Title: Protein content of human iPSC-derived microglia [1-294 of 6470]

Microglia-like cells were differentiated from human induced pluripotent stem cells and their whole-cell proteins were measured with isobaric-tag mass spectrometry. The cultures span vehicle-treated cells, cells briefly exposed to 3-alpha-aminocholestane (3AC, a reported inhibitor of the lipid phosphatase INPP5D/SHIP1), and CRISPR-edited lines carrying one disrupted INPP5D copy alongside wild-type lines. INPP5D is a myeloid phosphatase genetically linked to Alzheimer's disease. Inhibiting it has been proposed as a therapy, but this study found that reducing INPP5D activity triggers NLRP3 inflammasome activation and that full-length INPP5D is lower in Alzheimer's brain tissue.

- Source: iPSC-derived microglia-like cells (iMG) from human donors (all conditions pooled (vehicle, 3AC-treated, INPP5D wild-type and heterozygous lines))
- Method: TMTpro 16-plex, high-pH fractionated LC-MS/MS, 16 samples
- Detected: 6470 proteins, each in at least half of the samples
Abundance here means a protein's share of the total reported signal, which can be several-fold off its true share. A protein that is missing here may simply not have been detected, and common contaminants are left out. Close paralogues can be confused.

{"gene": "ACTB", "protein": "Actin, cytoplasmic 1", "amount (%)": 1.3}
{"gene": "PLEC", "protein": "Plectin", "amount (%)": 0.7}
{"gene": "VIM", "protein": "Vimentin", "amount (%)": 0.59}
{"gene": "MYH9", "protein": "Myosin-9", "amount (%)": 0.57}
{"gene": "PKM", "protein": "Pyruvate kinase PKM", "amount (%)": 0.57}
{"gene": "TLN1", "protein": "Talin-1", "amount (%)": 0.48}
{"gene": "MSN", "protein": "Moesin", "amount (%)": 0.45}
{"gene": "H2BC18", "protein": "Histone H2B type 2-F", "amount (%)": 0.37}
{"gene": "HSP90AB1", "protein": "Heat shock protein HSP 90-beta", "amount (%)": 0.34}
{"gene": "HSPA8", "protein": "Heat shock cognate 71 kDa protein", "amount (%)": 0.34}
{"gene": "LCP1", "protein": "Plastin-2", "amount (%)": 0.34}
{"gene": "ENO1", "protein": "Alpha-enolase", "amount (%)": 0.32}
{"gene": "PGK1", "protein": "Phosphoglycerate kinase 1", "amount (%)": 0.31}
{"gene": "DYNC1H1", "protein": "Cytoplasmic dynein 1 heavy chain 1", "amount (%)": 0.3}
{"gene": "ACTN4", "protein": "Alpha-actinin-4", "amount (%)": 0.29}
{"gene": "IQGAP1", "protein": "IQ motif containing GTPase activating protein 1", "amount (%)": 0.28}
{"gene": "GAPDH", "protein": "Glyceraldehyde-3-phosphate dehydrogenase", "amount (%)": 0.27}
{"gene": "CAP1", "protein": "Adenylyl cyclase-associated protein 1", "amount (%)": 0.26}
{"gene": "CLTC", "protein": "Clathrin heavy chain 1", "amount (%)": 0.25}
{"gene": "CORO1A", "protein": "Coronin-1A", "amount (%)": 0.25}
{"gene": "GSN", "protein": "Gelsolin", "amount (%)": 0.23}
{"gene": "EEF1A1", "protein": "Elongation factor 1-alpha 1", "amount (%)": 0.23}
{"gene": "HSP90B1", "protein": "Endoplasmin", "amount (%)": 0.23}
{"gene": "EEF2", "protein": "Elongation factor 2", "amount (%)": 0.23}
{"gene": "PRKDC", "protein": "DNA-dependent protein kinase catalytic subunit", "amount (%)": 0.22}
{"gene": "PFN1", "protein": "Profilin-1", "amount (%)": 0.22}
{"gene": "COTL1", "protein": "Coactosin-like protein", "amount (%)": 0.21}
{"gene": "PRDX1", "protein": "Peroxiredoxin-1", "amount (%)": 0.2}
{"gene": "CFL1", "protein": "Cofilin-1", "amount (%)": 0.2}
{"gene": "TKT", "protein": "Transketolase", "amount (%)": 0.2}
{"gene": "HSPA5", "protein": "Endoplasmic reticulum chaperone BiP", "amount (%)": 0.2}
{"gene": "CALM3", "protein": "Calmodulin-3", "amount (%)": 0.2}
{"gene": "HSPD1", "protein": "60 kDa heat shock protein, mitochondrial", "amount (%)": 0.2}
{"gene": "ATP5F1B", "protein": "ATP synthase F(1) complex subunit beta, mitochondrial", "amount (%)": 0.19}
{"gene": "LMNB1", "protein": "Lamin-B1", "amount (%)": 0.19}
{"gene": "FASN", "protein": "Fatty acid synthase", "amount (%)": 0.19}
{"gene": "YWHAE", "protein": "14-3-3 protein epsilon", "amount (%)": 0.19}
{"gene": "PGD", "protein": "6-phosphogluconate dehydrogenase, decarboxylating", "amount (%)": 0.19}
{"gene": "TPM3", "protein": "Tropomyosin alpha-3 chain", "amount (%)": 0.18}
{"gene": "CAPZB", "protein": "F-actin-capping protein subunit beta", "amount (%)": 0.18}
{"gene": "CALR", "protein": "Calreticulin", "amount (%)": 0.18}
{"gene": "PPIA", "protein": "Peptidyl-prolyl cis-trans isomerase A", "amount (%)": 0.17}
{"gene": "ANXA5", "protein": "Annexin A5", "amount (%)": 0.17}
{"gene": "VCP", "protein": "Transitional endoplasmic reticulum ATPase", "amount (%)": 0.17}
{"gene": "ARPC2", "protein": "Actin-related protein 2/3 complex subunit 2", "amount (%)": 0.17}
{"gene": "PDIA3", "protein": "Protein disulfide-isomerase A3", "amount (%)": 0.16}
{"gene": "DOCK2", "protein": "Dedicator of cytokinesis protein 2", "amount (%)": 0.16}
{"gene": "LMNA", "protein": "Prelamin-A/C", "amount (%)": 0.16}
{"gene": "P4HB", "protein": "Protein disulfide-isomerase", "amount (%)": 0.16}
{"gene": "ATP5F1A", "protein": "ATP synthase F(1) complex subunit alpha, mitochondrial", "amount (%)": 0.16}
{"gene": "TUBB4B", "protein": "Tubulin beta-4B chain", "amount (%)": 0.16}
{"gene": "ANXA6", "protein": "Annexin A6", "amount (%)": 0.15}
{"gene": "ALDH2", "protein": "Aldehyde dehydrogenase, mitochondrial", "amount (%)": 0.15}
{"gene": "MYO1F", "protein": "Unconventional myosin-If", "amount (%)": 0.15}
{"gene": "AIF1", "protein": "Allograft inflammatory factor 1", "amount (%)": 0.15}
{"gene": "GDI2", "protein": "Rab GDP dissociation inhibitor beta", "amount (%)": 0.15}
{"gene": "MACF1", "protein": "Microtubule-actin cross-linking factor 1, isoforms 1/2/3/5", "amount (%)": 0.15}
{"gene": "PTPRC", "protein": "Receptor-type tyrosine-protein phosphatase C", "amount (%)": 0.15}
{"gene": "H4C1", "protein": "Histone H4", "amount (%)": 0.15}
{"gene": "TPI1", "protein": "Triosephosphate isomerase", "amount (%)": 0.14}
{"gene": "DHX9", "protein": "ATP-dependent RNA helicase A", "amount (%)": 0.14}
{"gene": "CTSD", "protein": "Cathepsin D", "amount (%)": 0.14}
{"gene": "HADHA", "protein": "Trifunctional enzyme subunit alpha, mitochondrial", "amount (%)": 0.14}
{"gene": "SAMHD1", "protein": "Deoxynucleoside triphosphate triphosphohydrolase SAMHD1", "amount (%)": 0.14}
{"gene": "TUBA1C", "protein": "Tubulin alpha chain", "amount (%)": 0.14}
{"gene": "ATP1A1", "protein": "Sodium/potassium-transporting ATPase subunit alpha-1", "amount (%)": 0.14}
{"gene": "RPS27A", "protein": "Ubiquitin-ribosomal protein eS31 fusion protein", "amount (%)": 0.14}
{"gene": "MYOF", "protein": "Myoferlin", "amount (%)": 0.14}
{"gene": "WDR1", "protein": "WD repeat-containing protein 1", "amount (%)": 0.14}
{"gene": "LRPPRC", "protein": "Leucine-rich PPR motif-containing protein, mitochondrial", "amount (%)": 0.14}
{"gene": "HSP90AA1", "protein": "Heat shock protein HSP 90-alpha", "amount (%)": 0.13}
{"gene": "YWHAH", "protein": "14-3-3 protein eta", "amount (%)": 0.13}
{"gene": "HSPA9", "protein": "Stress-70 protein, mitochondrial", "amount (%)": 0.13}
{"gene": "PRPF8", "protein": "Pre-mRNA-processing-splicing factor 8", "amount (%)": 0.13}
{"gene": "SLC25A6", "protein": "ADP/ATP translocase 3", "amount (%)": 0.13}
{"gene": "IDH2", "protein": "Isocitrate dehydrogenase [NADP], mitochondrial", "amount (%)": 0.13}
{"gene": "HNRNPM", "protein": "Heterogeneous nuclear ribonucleoprotein M", "amount (%)": 0.13}
{"gene": "HNRNPA2B1", "protein": "Heterogeneous nuclear ribonucleoproteins A2/B1", "amount (%)": 0.12}
{"gene": "PDIA4", "protein": "Protein disulfide-isomerase A4", "amount (%)": 0.12}
{"gene": "NCL", "protein": "Nucleolin", "amount (%)": 0.12}
{"gene": "RPN1", "protein": "Dolichyl-diphosphooligosaccharide--protein glycosyltransferase subunit 1", "amount (%)": 0.12}
{"gene": "ALDOA", "protein": "Fructose-bisphosphate aldolase A", "amount (%)": 0.12}
{"gene": "HK1", "protein": "Hexokinase-1", "amount (%)": 0.12}
{"gene": "PGM2", "protein": "Phosphopentomutase", "amount (%)": 0.12}
{"gene": "CYFIP1", "protein": "Cytoplasmic FMR1-interacting protein 1", "amount (%)": 0.12}
{"gene": "UBA1", "protein": "Ubiquitin-like modifier-activating enzyme 1", "amount (%)": 0.12}
{"gene": "COPA", "protein": "Coatomer subunit alpha", "amount (%)": 0.12}
{"gene": "IDH1", "protein": "Isocitrate dehydrogenase [NADP] cytoplasmic", "amount (%)": 0.12}
{"gene": "MYL6", "protein": "Myosin light polypeptide 6", "amount (%)": 0.12}
{"gene": "MDH2", "protein": "Malate dehydrogenase, mitochondrial", "amount (%)": 0.12}
{"gene": "S100A11", "protein": "Protein S100-A11", "amount (%)": 0.12}
{"gene": "HNRNPU", "protein": "Heterogeneous nuclear ribonucleoprotein U", "amount (%)": 0.12}
{"gene": "STIP1", "protein": "Stress-induced-phosphoprotein 1", "amount (%)": 0.12}
{"gene": "ACTR3", "protein": "Actin-related protein 3", "amount (%)": 0.12}
{"gene": "EZR", "protein": "Ezrin", "amount (%)": 0.11}
{"gene": "ASAH1", "protein": "Acid ceramidase", "amount (%)": 0.11}
{"gene": "RNF213", "protein": "E3 ubiquitin-protein ligase RNF213", "amount (%)": 0.11}
{"gene": "DOCK10", "protein": "Dedicator of cytokinesis protein 10", "amount (%)": 0.11}
{"gene": "DPYSL2", "protein": "Dihydropyrimidinase-related protein 2", "amount (%)": 0.11}
{"gene": "SND1", "protein": "Staphylococcal nuclease domain-containing protein 1", "amount (%)": 0.11}
{"gene": "ANXA1", "protein": "Annexin A1", "amount (%)": 0.11}
{"gene": "AP1B1", "protein": "AP-1 complex subunit beta-1", "amount (%)": 0.11}
{"gene": "SYNCRIP", "protein": "Heterogeneous nuclear ribonucleoprotein Q", "amount (%)": 0.11}
{"gene": "IQGAP2", "protein": "Ras GTPase-activating-like protein IQGAP2", "amount (%)": 0.11}
{"gene": "AARS1", "protein": "Alanine--tRNA ligase, cytoplasmic", "amount (%)": 0.11}
{"gene": "MYO18A", "protein": "Unconventional myosin-XVIIIa", "amount (%)": 0.11}
{"gene": "XRCC6", "protein": "X-ray repair cross-complementing protein 6", "amount (%)": 0.11}
{"gene": "CYRIB", "protein": "CYFIP-related Rac1 interactor B", "amount (%)": 0.11}
{"gene": "RPS3", "protein": "Small ribosomal subunit protein uS3", "amount (%)": 0.11}
{"gene": "PABPC1", "protein": "Polyadenylate-binding protein 1", "amount (%)": 0.11}
{"gene": "SLC25A3", "protein": "Solute carrier family 25 member 3", "amount (%)": 0.1}
{"gene": "NUMA1", "protein": "Nuclear mitotic apparatus protein 1", "amount (%)": 0.1}
{"gene": "CAPG", "protein": "Macrophage-capping protein", "amount (%)": 0.1}
{"gene": "ARHGDIB", "protein": "Rho GDP-dissociation inhibitor 2", "amount (%)": 0.1}
{"gene": "EHD1", "protein": "EH domain-containing protein 1", "amount (%)": 0.1}
{"gene": "XRCC5", "protein": "X-ray repair cross-complementing protein 5", "amount (%)": 0.1}
{"gene": "LDHB", "protein": "L-lactate dehydrogenase", "amount (%)": 0.1}
{"gene": "CCT5", "protein": "T-complex protein 1 subunit epsilon", "amount (%)": 0.1}
{"gene": "GPI", "protein": "Glucose-6-phosphate isomerase", "amount (%)": 0.1}
{"gene": "ERP29", "protein": "Endoplasmic reticulum resident protein 29", "amount (%)": 0.1}
{"gene": "H1-4", "protein": "Histone H1.4", "amount (%)": 0.099}
{"gene": "HSPA4", "protein": "Heat shock 70 kDa protein 4", "amount (%)": 0.099}
{"gene": "H2AX", "protein": "Histone H2AX", "amount (%)": 0.099}
{"gene": "MYL12B", "protein": "Myosin regulatory light chain 12B", "amount (%)": 0.099}
{"gene": "CCT8", "protein": "T-complex protein 1 subunit theta", "amount (%)": 0.098}
{"gene": "PPIB", "protein": "Peptidyl-prolyl cis-trans isomerase B", "amount (%)": 0.098}
{"gene": "UGGT1", "protein": "UDP-glucose:glycoprotein glucosyltransferase 1", "amount (%)": 0.097}
{"gene": "ATP2A2", "protein": "Sarcoplasmic/endoplasmic reticulum calcium ATPase 2", "amount (%)": 0.097}
{"gene": "LDHA", "protein": "L-lactate dehydrogenase A chain", "amount (%)": 0.096}
{"gene": "RANBP2", "protein": "E3 SUMO-protein ligase RanBP2", "amount (%)": 0.096}
{"gene": "TALDO1", "protein": "Transaldolase", "amount (%)": 0.096}
{"gene": "EFHD2", "protein": "EF-hand domain-containing protein D2", "amount (%)": 0.095}
{"gene": "CAND1", "protein": "Cullin-associated NEDD8-dissociated protein 1", "amount (%)": 0.095}
{"gene": "VARS1", "protein": "Valine--tRNA ligase", "amount (%)": 0.095}
{"gene": "GPX1", "protein": "Glutathione peroxidase", "amount (%)": 0.094}
{"gene": "HNRNPA3", "protein": "Heterogeneous nuclear ribonucleoprotein A3", "amount (%)": 0.094}
{"gene": "PCBP1", "protein": "Poly(rC)-binding protein 1", "amount (%)": 0.094}
{"gene": "HNRNPUL2", "protein": "Heterogeneous nuclear ribonucleoprotein U-like protein 2", "amount (%)": 0.093}
{"gene": "NCF2", "protein": "Neutrophil cytosol factor 2", "amount (%)": 0.093}
{"gene": "ACTN1", "protein": "Alpha-actinin-1", "amount (%)": 0.093}
{"gene": "YARS1", "protein": "Tyrosine--tRNA ligase, cytoplasmic", "amount (%)": 0.093}
{"gene": "NCKAP1L", "protein": "Nck-associated protein 1-like", "amount (%)": 0.093}
{"gene": "ACADVL", "protein": "Very long-chain specific acyl-CoA dehydrogenase, mitochondrial", "amount (%)": 0.091}
{"gene": "PLCG2", "protein": "1-phosphatidylinositol 4,5-bisphosphate phosphodiesterase gamma-2", "amount (%)": 0.091}
{"gene": "RNPEP", "protein": "Aminopeptidase B", "amount (%)": 0.091}
{"gene": "HSPA1B", "protein": "Heat shock 70 kDa protein 1B", "amount (%)": 0.09}
{"gene": "PARP1", "protein": "Poly [ADP-ribose] polymerase 1", "amount (%)": 0.089}
{"gene": "YWHAZ", "protein": "14-3-3 protein zeta/delta", "amount (%)": 0.089}
{"gene": "RPS6KA3", "protein": "Ribosomal protein S6 kinase alpha-3", "amount (%)": 0.088}
{"gene": "GNAI2", "protein": "Guanine nucleotide-binding protein G(i) subunit alpha-2", "amount (%)": 0.088}
{"gene": "STAB1", "protein": "Stabilin-1", "amount (%)": 0.088}
{"gene": "AK2", "protein": "Adenylate kinase 2, mitochondrial", "amount (%)": 0.088}
{"gene": "EIF4A1", "protein": "Eukaryotic initiation factor 4A-I", "amount (%)": 0.087}
{"gene": "ITGB2", "protein": "Integrin beta", "amount (%)": 0.087}
{"gene": "RRBP1", "protein": "Ribosome-binding protein 1", "amount (%)": 0.086}
{"gene": "HNRNPK", "protein": "Heterogeneous nuclear ribonucleoprotein K", "amount (%)": 0.086}
{"gene": "RACK1", "protein": "Small ribosomal subunit protein RACK1", "amount (%)": 0.086}
{"gene": "CYBB", "protein": "NADPH oxidase 2", "amount (%)": 0.086}
{"gene": "HDGF", "protein": "Hepatoma-derived growth factor", "amount (%)": 0.086}
{"gene": "AKR1B1", "protein": "Aldo-keto reductase family 1 member B1", "amount (%)": 0.086}
{"gene": "LSP1", "protein": "Lymphocyte-specific protein 1", "amount (%)": 0.085}
{"gene": "MAN2B1", "protein": "Lysosomal alpha-mannosidase", "amount (%)": 0.085}
{"gene": "ANXA2", "protein": "Annexin A2", "amount (%)": 0.085}
{"gene": "XPO1", "protein": "Exportin-1", "amount (%)": 0.085}
{"gene": "NSF", "protein": "Vesicle-fusing ATPase", "amount (%)": 0.084}
{"gene": "HNRNPC", "protein": "Heterogeneous nuclear ribonucleoproteins C1/C2", "amount (%)": 0.084}
{"gene": "LASP1", "protein": "LIM and SH3 domain protein 1", "amount (%)": 0.084}
{"gene": "CORO1C", "protein": "Coronin-1C", "amount (%)": 0.084}
{"gene": "SHTN1", "protein": "Shootin-1", "amount (%)": 0.084}
{"gene": "EIF4G1", "protein": "Eukaryotic translation initiation factor 4 gamma 1", "amount (%)": 0.083}
{"gene": "DDX17", "protein": "Probable ATP-dependent RNA helicase DDX17", "amount (%)": 0.083}
{"gene": "SNRNP200", "protein": "U5 small nuclear ribonucleoprotein 200 kDa helicase", "amount (%)": 0.083}
{"gene": "LAP3", "protein": "Cytosol aminopeptidase", "amount (%)": 0.083}
{"gene": "HCLS1", "protein": "Hematopoietic lineage cell-specific protein", "amount (%)": 0.082}
{"gene": "ACY3", "protein": "N-acyl-aromatic-L-amino acid amidohydrolase (carboxylate-forming)", "amount (%)": 0.082}
{"gene": "EPRS1", "protein": "Bifunctional glutamate/proline--tRNA ligase", "amount (%)": 0.082}
{"gene": "INPP5D", "protein": "Phosphatidylinositol 3,4,5-trisphosphate 5-phosphatase 1", "amount (%)": 0.082}
{"gene": "CANX", "protein": "Calnexin", "amount (%)": 0.082}
{"gene": "H1-5", "protein": "Histone H1.5", "amount (%)": 0.082}
{"gene": "PDCD6IP", "protein": "Programmed cell death 6-interacting protein", "amount (%)": 0.082}
{"gene": "TPP2", "protein": "Tripeptidyl-peptidase 2", "amount (%)": 0.082}
{"gene": "PLCB2", "protein": "1-phosphatidylinositol 4,5-bisphosphate phosphodiesterase beta-2", "amount (%)": 0.081}
{"gene": "ILF3", "protein": "Interleukin enhancer-binding factor 3", "amount (%)": 0.081}
{"gene": "HSPH1", "protein": "Heat shock protein 105 kDa", "amount (%)": 0.08}
{"gene": "NME1-NME2", "protein": "Nucleoside diphosphate kinase", "amount (%)": 0.08}
{"gene": "GCN1", "protein": "Stalled ribosome sensor GCN1", "amount (%)": 0.08}
{"gene": "LTA4H", "protein": "Leukotriene A-4 hydrolase", "amount (%)": 0.079}
{"gene": "ARPC4", "protein": "Actin-related protein 2/3 complex subunit 4", "amount (%)": 0.079}
{"gene": "VDAC1", "protein": "Non-selective voltage-gated ion channel VDAC1", "amount (%)": 0.079}
{"gene": "CORO1B", "protein": "Coronin-1B", "amount (%)": 0.079}
{"gene": "FKBP4", "protein": "Peptidyl-prolyl cis-trans isomerase FKBP4", "amount (%)": 0.078}
{"gene": "TPR", "protein": "Nucleoprotein TPR", "amount (%)": 0.078}
{"gene": "NPM1", "protein": "Nucleophosmin", "amount (%)": 0.078}
{"gene": "ACO2", "protein": "Aconitate hydratase, mitochondrial", "amount (%)": 0.078}
{"gene": "ACLY", "protein": "ATP-citrate synthase", "amount (%)": 0.078}
{"gene": "FSCN1", "protein": "Fascin", "amount (%)": 0.078}
{"gene": "ARPC1B", "protein": "Actin-related protein 2/3 complex subunit 1B", "amount (%)": 0.077}
{"gene": "CCT6A", "protein": "T-complex protein 1 subunit zeta", "amount (%)": 0.077}
{"gene": "TRIM28", "protein": "Transcription intermediary factor 1-beta", "amount (%)": 0.077}
{"gene": "PREX1", "protein": "Phosphatidylinositol 3,4,5-trisphosphate-dependent Rac exchanger 1 protein", "amount (%)": 0.077}
{"gene": "CNDP2", "protein": "Cytosolic non-specific dipeptidase", "amount (%)": 0.077}
{"gene": "GLUD1", "protein": "Glutamate dehydrogenase 1, mitochondrial", "amount (%)": 0.077}
{"gene": "RECQL", "protein": "ATP-dependent DNA helicase Q1", "amount (%)": 0.076}
{"gene": "ELMO1", "protein": "Engulfment and cell motility protein 1", "amount (%)": 0.076}
{"gene": "CCT2", "protein": "T-complex protein 1 subunit beta", "amount (%)": 0.076}
{"gene": "KTN1", "protein": "Kinectin", "amount (%)": 0.076}
{"gene": "CCT3", "protein": "T-complex protein 1 subunit gamma", "amount (%)": 0.076}
{"gene": "CKAP5", "protein": "Cytoskeleton-associated protein 5", "amount (%)": 0.076}
{"gene": "DNM2", "protein": "Dynamin-2", "amount (%)": 0.075}
{"gene": "HYOU1", "protein": "Hypoxia up-regulated protein 1", "amount (%)": 0.075}
{"gene": "EEA1", "protein": "Early endosome antigen 1", "amount (%)": 0.075}
{"gene": "GANAB", "protein": "Neutral alpha-glucosidase AB", "amount (%)": 0.075}
{"gene": "HCK", "protein": "Tyrosine-protein kinase", "amount (%)": 0.075}
{"gene": "DDX5", "protein": "Probable ATP-dependent RNA helicase DDX5", "amount (%)": 0.074}
{"gene": "PTPN6", "protein": "Tyrosine-protein phosphatase non-receptor type 6", "amount (%)": 0.074}
{"gene": "ATP6V1A", "protein": "V-type proton ATPase catalytic subunit A", "amount (%)": 0.074}
{"gene": "AKR1A1", "protein": "Aldo-keto reductase family 1 member A1", "amount (%)": 0.074}
{"gene": "CAPZA1", "protein": "F-actin-capping protein subunit alpha-1", "amount (%)": 0.074}
{"gene": "SERPINB9", "protein": "Serpin B9", "amount (%)": 0.073}
{"gene": "GLO1", "protein": "Lactoylglutathione lyase", "amount (%)": 0.073}
{"gene": "PSAP", "protein": "Prosaposin", "amount (%)": 0.073}
{"gene": "C3", "protein": "Complement C3", "amount (%)": 0.073}
{"gene": "DNAJC13", "protein": "DnaJ homolog subfamily C member 13", "amount (%)": 0.073}
{"gene": "TCP1", "protein": "T-complex protein 1 subunit alpha", "amount (%)": 0.073}
{"gene": "TWF2", "protein": "Twinfilin-2", "amount (%)": 0.073}
{"gene": "SH3BP1", "protein": "SH3 domain-binding protein 1", "amount (%)": 0.073}
{"gene": "SF3B3", "protein": "Splicing factor 3B subunit 3", "amount (%)": 0.073}
{"gene": "MACROH2A1", "protein": "Core histone macro-H2A.1", "amount (%)": 0.072}
{"gene": "MYO1G", "protein": "Unconventional myosin-Ig", "amount (%)": 0.072}
{"gene": "COPB2", "protein": "Coatomer subunit beta'", "amount (%)": 0.072}
{"gene": "TOP2B", "protein": "DNA topoisomerase 2-beta", "amount (%)": 0.072}
{"gene": "HNRNPD", "protein": "Heterogeneous nuclear ribonucleoprotein D0", "amount (%)": 0.071}
{"gene": "PRKCD", "protein": "Protein kinase C delta type", "amount (%)": 0.071}
{"gene": "TUFM", "protein": "Elongation factor Tu", "amount (%)": 0.071}
{"gene": "LGALS1", "protein": "Galectin-1", "amount (%)": 0.071}
{"gene": "PYGB", "protein": "Glycogen phosphorylase, brain form", "amount (%)": 0.071}
{"gene": "COPG1", "protein": "Coatomer subunit gamma-1", "amount (%)": 0.071}
{"gene": "MICAL1", "protein": "[F-actin]-monooxygenase MICAL1", "amount (%)": 0.071}
{"gene": "KHSRP", "protein": "Far upstream element-binding protein 2", "amount (%)": 0.071}
{"gene": "DECR1", "protein": "2,4-dienoyl-CoA reductase [(3E)-enoyl-CoA-producing], mitochondrial", "amount (%)": 0.071}
{"gene": "PRDX3", "protein": "Thioredoxin-dependent peroxide reductase, mitochondrial", "amount (%)": 0.071}
{"gene": "PAK1", "protein": "Serine/threonine-protein kinase PAK 1", "amount (%)": 0.07}
{"gene": "SMC3", "protein": "Structural maintenance of chromosomes protein 3", "amount (%)": 0.07}
{"gene": "MTHFD1", "protein": "C-1-tetrahydrofolate synthase, cytoplasmic", "amount (%)": 0.07}
{"gene": "SYK", "protein": "Tyrosine-protein kinase SYK", "amount (%)": 0.07}
{"gene": "MDH1", "protein": "Malate dehydrogenase, cytoplasmic", "amount (%)": 0.07}
{"gene": "MVP", "protein": "Major vault protein", "amount (%)": 0.07}
{"gene": "KPNB1", "protein": "Importin subunit beta-1", "amount (%)": 0.07}
{"gene": "RPL7A", "protein": "Large ribosomal subunit protein eL8", "amount (%)": 0.069}
{"gene": "PAK2", "protein": "Serine/threonine-protein kinase PAK 2", "amount (%)": 0.069}
{"gene": "IMMT", "protein": "MICOS complex subunit MIC60", "amount (%)": 0.068}
{"gene": "FH", "protein": "Fumarate hydratase, mitochondrial", "amount (%)": 0.068}
{"gene": "VASP", "protein": "Vasodilator-stimulated phosphoprotein", "amount (%)": 0.068}
{"gene": "TBXAS1", "protein": "HCG14925, isoform CRA_a", "amount (%)": 0.068}
{"gene": "UBR4", "protein": "E3 ubiquitin-protein ligase UBR4", "amount (%)": 0.068}
{"gene": "RAB7A", "protein": "Ras-related protein Rab-7a", "amount (%)": 0.067}
{"gene": "PIGR", "protein": "Polymeric immunoglobulin receptor", "amount (%)": 0.067}
{"gene": "STK10", "protein": "Serine/threonine-protein kinase 10", "amount (%)": 0.067}
{"gene": "MYO9B", "protein": "Unconventional myosin-IXb", "amount (%)": 0.067}
{"gene": "FLII", "protein": "Protein flightless-1 homolog", "amount (%)": 0.067}
{"gene": "ACTC1", "protein": "Actin, alpha cardiac muscle 1", "amount (%)": 0.067}
{"gene": "PTBP1", "protein": "Polypyrimidine tract-binding protein 1", "amount (%)": 0.067}
{"gene": "DOCK8", "protein": "Dedicator of cytokinesis protein 8", "amount (%)": 0.066}
{"gene": "TARS1", "protein": "Threonine--tRNA ligase 1, cytoplasmic", "amount (%)": 0.066}
{"gene": "RPS16", "protein": "40S ribosomal protein S16", "amount (%)": 0.066}
{"gene": "ACTR2", "protein": "Actin-related protein 2", "amount (%)": 0.066}
{"gene": "USP5", "protein": "Ubiquitin carboxyl-terminal hydrolase 5", "amount (%)": 0.066}
{"gene": "GSTP1", "protein": "Glutathione S-transferase P", "amount (%)": 0.066}
{"gene": "GTF2I", "protein": "General transcription factor II-I", "amount (%)": 0.066}
{"gene": "HSD17B4", "protein": "Peroxisomal multifunctional enzyme type 2", "amount (%)": 0.066}
{"gene": "SQOR", "protein": "Sulfide:quinone oxidoreductase, mitochondrial", "amount (%)": 0.066}
{"gene": "SUCLG2", "protein": "Succinate--CoA ligase [GDP-forming] subunit beta, mitochondrial", "amount (%)": 0.065}
{"gene": "DDB1", "protein": "DNA damage-binding protein 1", "amount (%)": 0.065}
{"gene": "PPP2R1A", "protein": "Serine/threonine-protein phosphatase 2A 65 kDa regulatory subunit A alpha isoform", "amount (%)": 0.065}
{"gene": "SLC25A24", "protein": "Mitochondrial adenyl nucleotide antiporter SLC25A24", "amount (%)": 0.065}
{"gene": "TOP1", "protein": "DNA topoisomerase 1", "amount (%)": 0.065}
{"gene": "STMN1", "protein": "Stathmin", "amount (%)": 0.065}
{"gene": "ILK", "protein": "Integrin-linked protein kinase", "amount (%)": 0.065}
{"gene": "EIF3A", "protein": "Eukaryotic translation initiation factor 3 subunit A", "amount (%)": 0.064}
{"gene": "DIAPH1", "protein": "Protein diaphanous homolog 1", "amount (%)": 0.064}
{"gene": "IARS2", "protein": "Isoleucine--tRNA ligase, mitochondrial", "amount (%)": 0.064}
{"gene": "PSMD3", "protein": "26S proteasome non-ATPase regulatory subunit 3", "amount (%)": 0.064}
{"gene": "RAB1A", "protein": "Ras-related protein Rab-1A", "amount (%)": 0.064}
{"gene": "APMAP", "protein": "Adipocyte plasma membrane-associated protein", "amount (%)": 0.064}
{"gene": "USP9X", "protein": "Ubiquitin carboxyl-terminal hydrolase 9X", "amount (%)": 0.064}
{"gene": "PA2G4", "protein": "Proliferation-associated protein 2G4", "amount (%)": 0.064}
{"gene": "PHB1", "protein": "Prohibitin 1", "amount (%)": 0.064}
{"gene": "NAGA", "protein": "Alpha-N-acetylgalactosaminidase", "amount (%)": 0.063}
{"gene": "CKB", "protein": "Creatine kinase B-type", "amount (%)": 0.063}
{"gene": "CLIC1", "protein": "Chloride intracellular channel protein 1", "amount (%)": 0.063}
{"gene": "CTNND1", "protein": "Catenin delta-1", "amount (%)": 0.063}
{"gene": "SF3B1", "protein": "Splicing factor 3B subunit 1", "amount (%)": 0.063}
{"gene": "RPS3A", "protein": "Small ribosomal subunit protein eS1", "amount (%)": 0.063}
{"gene": "NPEPPS", "protein": "Aminopeptidase", "amount (%)": 0.063}

Cytoskeletal proteins such as actin, plectin, vimentin, myosin-9, talin-1 and moesin lead the list, together with glycolytic enzymes and chaperones. Proteins largely restricted to blood-derived immune cells, including plastin-2 (LCP1), coronin-1A and DOCK2, rank high, which fits a myeloid identity. Values are each protein's share of the total measured protein signal, not absolute amounts. The values pool cells from several treatments and genotypes, so they describe the cell type rather than any single condition. The 16 samples are separate cultures derived from a small number of iPSC lines, not 16 different individuals.